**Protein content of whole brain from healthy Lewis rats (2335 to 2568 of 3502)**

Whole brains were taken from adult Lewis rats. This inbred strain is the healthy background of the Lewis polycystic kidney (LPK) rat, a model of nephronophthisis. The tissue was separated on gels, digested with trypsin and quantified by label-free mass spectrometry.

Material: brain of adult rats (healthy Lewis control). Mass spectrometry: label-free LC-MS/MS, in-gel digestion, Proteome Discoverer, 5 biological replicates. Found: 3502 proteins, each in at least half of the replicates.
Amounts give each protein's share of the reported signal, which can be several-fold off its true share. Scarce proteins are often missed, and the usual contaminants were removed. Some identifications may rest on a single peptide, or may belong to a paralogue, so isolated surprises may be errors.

| rank | id | name | amount (ppm) | detected in |
| --- | --- | --- | --- | --- |
| 2335 | XP_017448783.1 | eukaryotic translation initiation factor 4 gamma 3 isoform X1 | 14 | 5/5 |
| 2336 | NP_001100080.2 | histone deacetylase 11 | 14 | 5/5 |
| 2337 | NP_001100350.1 | inactive phospholipase C-like protein 2 | 14 | 5/5 |
| 2338 | Hmgn2 | Non-histone chromosomal protein HMG-17 | 14 | 5/5 |
| 2339 | Cyth1 | Cytohesin-1 | 14 | 5/5 |
| 2340 | Fundc1 | FUN14 domain-containing protein 1 | 14 | 5/5 |
| 2341 | EDM14306.1 | rCG23443, isoform CRA_a | 14 | 5/5 |
| 2342 | EDL79230.1 | protein kinase, interferon inducible double stranded RNA dependent activator, isoform CRA_b | 14 | 5/5 |
| 2343 | Cyp11b1 | Cytochrome P450 11B1, mitochondrial | 14 | 5/5 |
| 2344 | NP_001099393.1 | 28S ribosomal protein S17, mitochondrial | 14 | 5/5 |
| 2345 | XP_001079629.2 | collagen alpha-1(VI) chain | 14 | 5/5 |
| 2346 | NP_001164034.1 | semaphorin-4D precursor | 14 | 5/5 |
| 2347 | Als2 | Alsin | 14 | 5/5 |
| 2348 | XP_006246409.1 | kinesin-like protein KIF3A isoform X1 | 14 | 5/5 |
| 2349 | CAA68093.1 | RT1.A1(f), partial | 14 | 5/5 |
| 2350 | NP_001101144.1 | N-alpha-acetyltransferase 15, NatA auxiliary subunit | 14 | 5/5 |
| 2351 | Jam3 | Junctional adhesion molecule C | 14 | 5/5 |
| 2352 | NP_001102755.1 | C2 calcium-dependent domain-containing protein 4C | 14 | 4/5 |
| 2353 | XP_008766043.2 | cytospin-B isoform X3 | 14 | 5/5 |
| 2354 | XP_017459522.1 | probable phospholipid-transporting ATPase VB isoform X1 | 14 | 3/5 |
| 2355 | XP_006237457.1 | chromodomain-helicase-DNA-binding protein 4 isoform X1 | 14 | 5/5 |
| 2356 | Atp4a | Potassium-transporting ATPase alpha chain 1 | 14 | 4/5 |
| 2357 | Fbxo6 | F-box only protein 6 | 14 | 5/5 |
| 2358 | XP_006245582.1 | D-2-hydroxyglutarate dehydrogenase, mitochondrial isoform X1 | 14 | 5/5 |
| 2359 | Cnr1 | Cannabinoid receptor 1 | 13 | 5/5 |
| 2360 | Slc38a1 | Sodium-coupled neutral amino acid symporter 1 | 13 | 5/5 |
| 2361 | XP_003754359.1 | epiplakin | 13 | 5/5 |
| 2362 | XP_006239858.1 | microtubule-associated protein RP/EB family member 3 isoform X2 | 13 | 5/5 |
| 2363 | Rabep1 | Rab GTPase-binding effector protein 1 | 13 | 5/5 |
| 2364 | NP_001102099.1 | gamma-glutamylcyclotransferase | 13 | 5/5 |
| 2365 | Naxd | ATP-dependent (S)-NAD(P)H-hydrate dehydratase | 13 | 4/5 |
| 2366 | Frrs1l | DOMON domain-containing protein FRRS1L | 13 | 5/5 |
| 2367 | NP_647556.1 | Pleckstrin homology domain-containing family A member 5 | 13 | 4/5 |
| 2368 | NP_001099307.1 | eukaryotic translation initiation factor 1 | 13 | 5/5 |
| 2369 | Ptdss2 | Phosphatidylserine synthase 2 | 13 | 5/5 |
| 2370 | NP_001100835.1 | calcium/calmodulin-dependent protein kinase type 1D | 13 | 5/5 |
| 2371 | Brsk1 | Serine/threonine-protein kinase BRSK1 | 13 | 5/5 |
| 2372 | NP_001094328.1 | DNA topoisomerase 2-beta | 13 | 5/5 |
| 2373 | NP_001004227.1 | RNA 3'-terminal phosphate cyclase | 13 | 5/5 |
| 2374 | NP_001093972.1 | 1,4-alpha-glucan-branching enzyme | 13 | 5/5 |
| 2375 | Selenbp1 | Methanethiol oxidase | 13 | 5/5 |
| 2376 | Edf1 | Endothelial differentiation-related factor 1 | 13 | 5/5 |
| 2377 | XP_017444518.1 | methylmalonyl-CoA epimerase, mitochondrial isoform X1 | 13 | 5/5 |
| 2378 | Akt3 | RAC-gamma serine/threonine-protein kinase | 13 | 5/5 |
| 2379 | XP_006253679.1 | FAS-associated factor 2 isoform X1 | 13 | 5/5 |
| 2380 | Gjc2 | Gap junction gamma-2 protein | 13 | 5/5 |
| 2381 | XP_006238561.1 | nardilysin isoform X1 | 13 | 5/5 |
| 2382 | XP_017457396.1 | dystrophin isoform X1 | 13 | 5/5 |
| 2383 | NP_001102672.1 | T-complex protein 11-like protein 1 | 13 | 5/5 |
| 2384 | XP_008759000.1 | polyadenylate-binding protein-interacting protein 1 isoform X1 | 13 | 5/5 |
| 2385 | EDL87229.1 | rCG39078, isoform CRA_b | 13 | 5/5 |
| 2386 | XP_017455235.1 | dematin isoform X1 | 13 | 4/5 |
| 2387 | Txn2 | Thioredoxin, mitochondrial | 13 | 5/5 |
| 2388 | Nras | GTPase NRas | 13 | 5/5 |
| 2389 | XP_006255564.1 | core-binding factor subunit beta isoform X1 | 13 | 4/5 |
| 2390 | XP_006255869.1 | piggyBac transposable element-derived protein 5 isoform X1 | 13 | 4/5 |
| 2391 | XP_008768190.1 | adhesion G protein-coupled receptor L3 isoform X1 | 13 | 5/5 |
| 2392 | EDM10614.1 |  | 13 | 4/5 |
| 2393 | NP_001006961.1 | Mitochondrial fission process protein 1 | 13 | 5/5 |
| 2394 | Cyct | Cytochrome c, testis-specific | 13 | 5/5 |
| 2395 | Abhd6 | Monoacylglycerol lipase ABHD6 | 13 | 5/5 |
| 2396 | Ptms | Parathymosin | 13 | 3/5 |
| 2397 | XP_006246635.1 | nuclear distribution protein nudE-like 1 isoform X1 | 13 | 4/5 |
| 2398 | XP_008761214.1 | receptor expression-enhancing protein 1 isoform X1 | 13 | 5/5 |
| 2399 | Ppp1r12a | Protein phosphatase 1 regulatory subunit 12A | 13 | 5/5 |
| 2400 | XP_003753556.1 | metaxin-3 isoform X1 | 13 | 4/5 |
| 2401 | XP_006240610.1 | cholesterol 24-hydroxylase isoform X1 | 13 | 5/5 |
| 2402 | Map7d2 | MAP7 domain-containing protein 2 | 13 | 5/5 |
| 2403 | Hdgfl2 | Hepatoma-derived growth factor-related protein 2 | 13 | 5/5 |
| 2404 | NP_001005529.1 | tetratricopeptide repeat protein 1 | 13 | 5/5 |
| 2405 | NP_001178904.1 | SLIT-ROBO Rho GTPase-activating protein 3 | 13 | 5/5 |
| 2406 | EDL99199.1 | rCG22585, isoform CRA_b | 13 | 5/5 |
| 2407 | EDL78064.1 |  | 13 | 5/5 |
| 2408 | XP_006253933.1 | serpin B6 isoform X2 | 13 | 5/5 |
| 2409 | Nploc4 | Nuclear protein localization protein 4 homolog | 13 | 5/5 |
| 2410 | Pak2 | Serine/threonine-protein kinase PAK 2 | 13 | 5/5 |
| 2411 | XP_006230941.1 | serine/threonine-protein kinase MARK2 isoform X1 | 13 | 5/5 |
| 2412 | XP_017453922.1 | microtubule-associated tumor suppressor candidate 2 isoform X1 | 13 | 5/5 |
| 2413 | EDM08223.1 | echinoderm microtubule associated protein like 2, isoform CRA_a | 13 | 5/5 |
| 2414 | XP_017450902.1 | opioid-binding protein/cell adhesion molecule isoform X2 | 13 | 5/5 |
| 2415 | XP_002727201.1 | 40S ribosomal protein S27-like | 13 | 5/5 |
| 2416 | XP_002724882.2 | LOW QUALITY PROTEIN: transmembrane protein 132C | 13 | 5/5 |
| 2417 | Vcam1 | Vascular cell adhesion protein 1 | 13 | 4/5 |
| 2418 | Hsd17b11 | Estradiol 17-beta-dehydrogenase 11 | 13 | 5/5 |
| 2419 | XP_006247967.1 | lysosomal alpha-glucosidase isoform X1 | 12 | 5/5 |
| 2420 | XP_008761976.1 | tenascin isoform X1 | 12 | 4/5 |
| 2421 | Nmt1 | Glycylpeptide N-tetradecanoyltransferase 1 | 12 | 5/5 |
| 2422 | XP_006224431.1 | GTPase-activating protein and VPS9 domain-containing protein 1 isoform X1 | 12 | 5/5 |
| 2423 | EDL95288.1 | Similar to CDNA sequence BC034204 | 12 | 5/5 |
| 2424 | XP_006249952.1 | prolargin isoform X1 | 12 | 5/5 |
| 2425 | NP_001011936.1 | BAG family molecular chaperone regulator 3 | 12 | 4/5 |
| 2426 | Sarnp | SAP domain-containing ribonucleoprotein | 12 | 5/5 |
| 2427 | NP_001121045.1 | Ubiquitin-conjugating enzyme E2 R2 | 12 | 5/5 |
| 2428 | XP_008758511.2 | vacuolar protein sorting-associated protein 13A isoform X1 | 12 | 5/5 |
| 2429 | EDL78998.1 | rCG26455, isoform CRA_a | 12 | 5/5 |
| 2430 | NP_001101664.1 | Serine/threonine-protein kinase OSR1 | 12 | 5/5 |
| 2431 | XP_006235277.1 | adipocyte plasma membrane-associated protein isoform X1 | 12 | 5/5 |
| 2432 | Mcam | Cell surface glycoprotein MUC18 | 12 | 5/5 |
| 2433 | AAH60536.1 | Rabggtb protein, partial | 12 | 5/5 |
| 2434 | NP_001071294.1 | protein shisa-4 precursor | 12 | 5/5 |
| 2435 | NP_001029360.1 | Peptidyl-prolyl cis-trans isomerase-like 1 | 12 | 5/5 |
| 2436 | NP_001094162.1 | transportin-1 | 12 | 5/5 |
| 2437 | XP_006253777.1 | serine/threonine-protein kinase WNK2 isoform X1 | 12 | 5/5 |
| 2438 | Metap2 | Methionine aminopeptidase 2 | 12 | 5/5 |
| 2439 | XP_006243434.1 | E3 ubiquitin-protein ligase Arkadia isoform X1 | 12 | 5/5 |
| 2440 | Snapin | SNARE-associated protein Snapin | 12 | 5/5 |
| 2441 | NP_001099825.1 | 4-hydroxy-2-oxoglutarate aldolase, mitochondrial | 12 | 5/5 |
| 2442 | Srd5a3 | Polyprenal reductase | 12 | 4/5 |
| 2443 | EDL82944.1 |  | 12 | 4/5 |
| 2444 | Ssr3 | Translocon-associated protein subunit gamma | 12 | 5/5 |
| 2445 | XP_008762876.2 | dedicator of cytokinesis protein 4 isoform X1 | 12 | 5/5 |
| 2446 | XP_006241434.1 | cleavage and polyadenylation specificity factor subunit 6 isoform X1 | 12 | 5/5 |
| 2447 | EDL94134.1 | Ca2+-dependent secretion activator, isoform CRA_b | 12 | 4/5 |
| 2448 | XP_006236323.1 | non-muscle caldesmon isoform X2 | 12 | 5/5 |
| 2449 | Q5U2Q3 | Ester hydrolase C11orf54 homolog | 12 | 4/5 |
| 2450 | Scg2 | Secretogranin-2 | 12 | 5/5 |
| 2451 | Nfs1 | Cysteine desulfurase | 12 | 5/5 |
| 2452 | XP_006234439.1 | protein lunapark isoform X1 | 12 | 5/5 |
| 2453 | Myg1 | MYG1 exonuclease | 12 | 5/5 |
| 2454 | XP_006223372.1 | LOW QUALITY PROTEIN: RNA-binding protein Nova-2 isoform X2, partial | 12 | 5/5 |
| 2455 | Rbbp9 | Serine hydrolase RBBP9 | 12 | 5/5 |
| 2456 | XP_001059136.2 | tetratricopeptide repeat protein 37 | 12 | 5/5 |
| 2457 | NP_001008283.1 | galactokinase | 12 | 5/5 |
| 2458 | XP_017443207.1 | leukocyte elastase inhibitor A-like isoform X2 | 12 | 5/5 |
| 2459 | NP_001099313.1 | Protein LSM12 homolog | 12 | 5/5 |
| 2460 | EDL93277.1 | frequenin homolog (Drosophila), isoform CRA_a | 12 | 5/5 |
| 2461 | Wdr44 | WD repeat-containing protein 44 | 11 | 5/5 |
| 2462 | XP_008760636.1 | copine-1 isoform X3 | 11 | 5/5 |
| 2463 | XP_006225738.1 | S1 RNA-binding domain-containing protein 1 isoform X1 | 11 | 4/5 |
| 2464 | AAP78762.1 |  | 11 | 4/5 |
| 2465 | Cacna1a | Voltage-dependent P/Q-type calcium channel subunit alpha-1A | 11 | 5/5 |
| 2466 | NP_001101498.1 | L-2-hydroxyglutarate dehydrogenase, mitochondrial | 11 | 4/5 |
| 2467 | ACD91666.1 | furry-like protein | 11 | 5/5 |
| 2468 | NP_001129344.1 | Round spermatid basic protein 1-like protein | 11 | 4/5 |
| 2469 | XP_008774556.1 | centrosomal protein of 170 kDa protein B isoform X1 | 11 | 5/5 |
| 2470 | Plgrkt | Plasminogen receptor (KT) | 11 | 4/5 |
| 2471 | Rap1b | Ras-related protein Rap-1b | 11 | 5/5 |
| 2472 | XP_006226797.1 | serine/threonine-protein phosphatase 2A 56 kDa regulatory subunit delta isoform isoform X3 | 11 | 5/5 |
| 2473 | Slc9a1 | Sodium/hydrogen exchanger 1 | 11 | 5/5 |
| 2474 | Gak | Cyclin-G-associated kinase | 11 | 5/5 |
| 2475 | Rbbp7 | Histone-binding protein RBBP7 | 11 | 4/5 |
| 2476 | NP_001102700.1 | Zinc finger protein 398 | 11 | 5/5 |
| 2477 | XP_006235383.2 | acetyl-coenzyme A synthetase, cytoplasmic isoform X1 | 11 | 5/5 |
| 2478 | NP_001103007.1 | Sjoegren syndrome/scleroderma autoantigen 1 | 11 | 4/5 |
| 2479 | NP_001128433.1 | Pyridoxal-dependent decarboxylase domain-containing protein 1 | 11 | 5/5 |
| 2480 | NP_446149.1 | dystroglycan precursor | 11 | 4/5 |
| 2481 | XP_017459248.1 | disheveled-associated activator of morphogenesis 2 isoform X2 | 11 | 5/5 |
| 2482 | NP_001264083.1 | serine/arginine repetitive matrix protein 2 | 11 | 5/5 |
| 2483 | Nptxr | Neuronal pentraxin receptor | 11 | 5/5 |
| 2484 | XP_006235757.1 | syntaxin-16 isoform X3 | 11 | 5/5 |
| 2485 | XP_006236933.1 | solute carrier family 41 member 3 isoform X1 | 11 | 5/5 |
| 2486 | XP_006246484.1 | myosin phosphatase Rho-interacting protein isoform X1 | 11 | 5/5 |
| 2487 | NP_001101959.2 | Ras GTPase-activating-like protein IQGAP1 | 11 | 5/5 |
| 2488 | AAP92551.1 |  | 11 | 5/5 |
| 2489 | Acaca | Acetyl-CoA carboxylase 1 | 11 | 5/5 |
| 2490 | Gpx3 | Glutathione peroxidase 3 | 11 | 5/5 |
| 2491 | NP_596879.1 | RNA-binding protein 14 | 11 | 5/5 |
| 2492 | Hp | Haptoglobin | 11 | 5/5 |
| 2493 | Cacnb4 | Voltage-dependent L-type calcium channel subunit beta-4 | 11 | 5/5 |
| 2494 | NP_001029301.1 | translocation protein sec62 | 11 | 4/5 |
| 2495 | Ptma | Prothymosin alpha | 11 | 5/5 |
| 2496 | XP_008774648.2 | 60S ribosomal protein L39 | 11 | 5/5 |
| 2497 | Farsa | Phenylalanine--tRNA ligase alpha subunit | 11 | 5/5 |
| 2498 | AAH98758.2 | RPL10A protein, partial | 11 | 5/5 |
| 2499 | Gorasp2 | Golgi reassembly-stacking protein 2 | 11 | 4/5 |
| 2500 | NP_997631.2 | complement factor B precursor | 11 | 5/5 |
| 2501 | Srgap2 | SLIT-ROBO Rho GTPase-activating protein 2 | 11 | 5/5 |
| 2502 | XP_006230184.2 | UPF0505 protein C16orf62 homolog isoform X1 | 11 | 5/5 |
| 2503 | Rbm8a | RNA-binding protein 8A | 11 | 5/5 |
| 2504 | XP_006245252.1 | WD repeat and FYVE domain-containing protein 1 isoform X1 | 11 | 5/5 |
| 2505 | Ntrk3 | NT-3 growth factor receptor | 11 | 5/5 |
| 2506 | XP_008759086.1 | armadillo repeat-containing protein 1 isoform X1 | 11 | 5/5 |
| 2507 | Snf8 | Vacuolar-sorting protein SNF8 | 11 | 4/5 |
| 2508 | NP_001178517.1 | NmrA-like family domain-containing protein 1 | 11 | 5/5 |
| 2509 | Ublcp1 | Ubiquitin-like domain-containing CTD phosphatase 1 | 11 | 5/5 |
| 2510 | NP_001099345.1 | coiled-coil domain-containing protein 58 | 11 | 5/5 |
| 2511 | Atrn | Attractin | 11 | 5/5 |
| 2512 | Timm21 | Mitochondrial import inner membrane translocase subunit Tim21 | 11 | 5/5 |
| 2513 | XP_001067193.2 | vacuolar ATPase assembly integral membrane protein VMA21 isoform X2 | 11 | 5/5 |
| 2514 | Vps4a | Vacuolar protein sorting-associated protein 4A | 11 | 5/5 |
| 2515 | EDM00631.1 | rCG62600, isoform CRA_a | 11 | 5/5 |
| 2516 | NP_001129343.1 | Inorganic pyrophosphatase 2, mitochondrial | 11 | 5/5 |
| 2517 | XP_006235925.1 | dnaJ homolog subfamily B member 6 isoform X1 | 11 | 5/5 |
| 2518 | NP_001103026.1 | Protein MGARP | 11 | 5/5 |
| 2519 | Chmp5 | Charged multivesicular body protein 5 | 11 | 5/5 |
| 2520 | AAP86280.1 |  | 11 | 5/5 |
| 2521 | Gtf2a2 | Transcription initiation factor IIA subunit 2 | 11 | 5/5 |
| 2522 | NP_001008324.1 | Phosphomannomutase 1 | 11 | 4/5 |
| 2523 | Skic8 | Superkiller complex protein 8 | 11 | 5/5 |
| 2524 | XP_017453554.1 | arf-GAP with coiled-coil, ANK repeat and PH domain-containing protein 2 isoform X1 | 11 | 5/5 |
| 2525 | EDM15304.1 |  | 11 | 4/5 |
| 2526 | Cspg5 | Chondroitin sulfate proteoglycan 5 | 11 | 4/5 |
| 2527 | NP_001100936.2 | Constitutive coactivator of peroxisome proliferator-activated receptor gamma | 11 | 5/5 |
| 2528 | Dok1 | Docking protein 1 | 10 | 5/5 |
| 2529 | Sdsl | Serine dehydratase-like | 10 | 5/5 |
| 2530 | Kalrn | Kalirin | 10 | 5/5 |
| 2531 | XP_006256482.1 | calcium uptake protein 1, mitochondrial isoform X1 | 10 | 5/5 |
| 2532 | XP_006253522.2 | probable cysteine--tRNA ligase, mitochondrial isoform X1 | 10 | 5/5 |
| 2533 | NP_001121046.1 | Solute carrier family 25 member 33 | 10 | 5/5 |
| 2534 | XP_006238489.1 | dedicator of cytokinesis protein 7 isoform X1 | 10 | 5/5 |
| 2535 | Slc22a17 | Solute carrier family 22 member 17 | 10 | 5/5 |
| 2536 | EDM12553.1 | mitochondrial ribosomal protein L49 | 10 | 5/5 |
| 2537 | AAP91689.1 | CD99, partial | 10 | 4/5 |
| 2538 | Mocs2 | Molybdopterin synthase catalytic subunit | 10 | 4/5 |
| 2539 | XP_006227330.1 | serrate RNA effector molecule homolog | 10 | 4/5 |
| 2540 | EDL79643.1 | solute carrier family 1 (glial high affinity glutamate transporter), member 2, isoform CRA_a | 10 | 5/5 |
| 2541 | Atp2b1 | Plasma membrane calcium-transporting ATPase 1 | 10 | 5/5 |
| 2542 | Rab15 | Ras-related protein Rab-15 | 10 | 4/5 |
| 2543 | Bax | Apoptosis regulator BAX | 10 | 5/5 |
| 2544 | Nudt1 | Oxidized purine nucleoside triphosphate hydrolase | 10 | 5/5 |
| 2545 | Nolc1 | Nucleolar and coiled-body phosphoprotein 1 | 10 | 5/5 |
| 2546 | NP_001121024.1 | protein LSM14 homolog A | 10 | 4/5 |
| 2547 | XP_006256042.1 | proline-rich transmembrane protein 1 isoform X1 | 10 | 5/5 |
| 2548 | Vps28 | Vacuolar protein sorting-associated protein 28 homolog | 10 | 5/5 |
| 2549 | XP_002725487.2 | uncharacterized protein Coa6 isoform X2 | 10 | 5/5 |
| 2550 | Cfdp1 | Craniofacial development protein 1 | 10 | 5/5 |
| 2551 | XP_006233707.1 | ATP-binding cassette sub-family A member 2 isoform X1 | 10 | 5/5 |
| 2552 | NP_001007146.1 | Catenin alpha-1 | 10 | 5/5 |
| 2553 | XP_006231303.1 | endoplasmic reticulum metallopeptidase 1 isoform X1 | 10 | 4/5 |
| 2554 | XP_006256027.1 | estradiol 17-beta-dehydrogenase 8 isoform X2 | 10 | 5/5 |
| 2555 | EDM13290.1 | adaptor protein complex AP-1, sigma 1 (predicted), isoform CRA_c | 10 | 4/5 |
| 2556 | Galnt5 | Polypeptide N-acetylgalactosaminyltransferase 5 | 10 | 4/5 |
| 2557 | XP_006235125.1 | spermine oxidase isoform X1 | 10 | 4/5 |
| 2558 | Hcn1 | Potassium/sodium hyperpolarization-activated cyclic nucleotide-gated channel 1 | 10 | 5/5 |
| 2559 | XP_006225901.1 | coiled-coil domain-containing protein 177 | 10 | 5/5 |
| 2560 | Hikeshi | Protein Hikeshi | 10 | 5/5 |
| 2561 | XP_006234413.1 | integrin alpha-6 isoform X1 | 10 | 5/5 |
| 2562 | XP_003752868.1 | elongator complex protein 3 isoform X1 | 10 | 5/5 |
| 2563 | XP_008768097.1 | acyl-CoA:lysophosphatidylglycerol acyltransferase 1 isoform X1 | 10 | 5/5 |
| 2564 | Appl2 | DCC-interacting protein 13-beta | 10 | 5/5 |
| 2565 | NP_001165626.1 | BTB/POZ domain-containing protein KCTD16 | 9.9 | 5/5 |
| 2566 | Shank3 | SH3 and multiple ankyrin repeat domains protein 3 | 9.9 | 4/5 |
| 2567 | NP_001119565.1 | Purkinje cell protein 4-like protein 1 | 9.9 | 5/5 |
| 2568 | Osgep | tRNA N6-adenosine threonylcarbamoyltransferase | 9.9 | 5/5 |